# EIF3J (Eukaryotic translation initiation factor 3 subunit J) in Felis catus

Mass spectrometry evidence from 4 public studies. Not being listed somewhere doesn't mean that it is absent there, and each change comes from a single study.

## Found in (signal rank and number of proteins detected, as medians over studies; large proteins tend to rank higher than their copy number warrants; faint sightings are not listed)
* connective tissue: rank 130 of 1800 (1 study)
* adipose tissue: rank 77 of 350 (1 study)
* brain: rank 760 of 1300 (1 study)
* oocytes: rank 1200 of 3200 (1 study)
* skeletal muscle: rank 1100 of 2100 (1 study)
* renal cortex: rank 1400 of 2600 (1 study)